## Ngf (Beta-nerve growth factor) in Mus musculus

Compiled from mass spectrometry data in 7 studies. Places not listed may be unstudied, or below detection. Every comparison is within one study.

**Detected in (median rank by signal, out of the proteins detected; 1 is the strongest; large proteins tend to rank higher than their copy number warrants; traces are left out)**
- submandibular gland — #77 of 3600 (1 study)
- saliva — #280 of 2700 (1 study)
- tear fluid — #570 of 1100 (1 study)
- stomach — #2300 of 7700 (1 study)
- cerebrospinal fluid — #1200 of 1900 (1 study)

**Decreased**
- secreted proteins in concentrated culture supernatant of mouse 9091 pancreatic cancer cells | trametinib plus nintedanib (3 days) vs untreated | 9-fold (n=3)
- secreted proteins in concentrated culture supernatant of mouse 9091 pancreatic cancer cells | trametinib plus nintedanib (7 days) vs untreated | quantified only in 9091 control (n=3)
- quiescent primary lung fibroblasts from mice, grown to confluence in culture | 32 °C vs 37 °C, both in 350 mOsm/l medium | 1.5-fold (n=2)

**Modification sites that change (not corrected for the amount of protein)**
- S98 O-GalNAc glycosylation (P01139): submandibular gland of six-month-old male mice | Galnt3 knockout vs wild type | 1.6-fold higher (n=2)
- T56 O-GalNAc glycosylation (P01139): submandibular gland of six-month-old male mice | Galnt3 knockout vs wild type | 29-fold lower (n=2)
- T96 O-GalNAc glycosylation (P01139): submandibular gland of six-month-old male mice | Galnt3 knockout vs wild type | 1.9-fold lower (n=2)